== Solanum lycopersicum LOC101254008 (Aconitate hydratase) [A0A3Q7HBK4] ==

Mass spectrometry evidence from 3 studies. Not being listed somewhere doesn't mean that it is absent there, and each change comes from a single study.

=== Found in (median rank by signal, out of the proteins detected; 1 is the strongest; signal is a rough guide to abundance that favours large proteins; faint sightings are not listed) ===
- stamen  rank 13 of 2100 (1 study)
- leaf  rank 49 of 2100 (1 study)

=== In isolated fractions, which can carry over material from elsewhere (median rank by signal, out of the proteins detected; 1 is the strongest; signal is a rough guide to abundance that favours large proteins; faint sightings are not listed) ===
- phloem exudate  rank 240 of 1900 (1 study)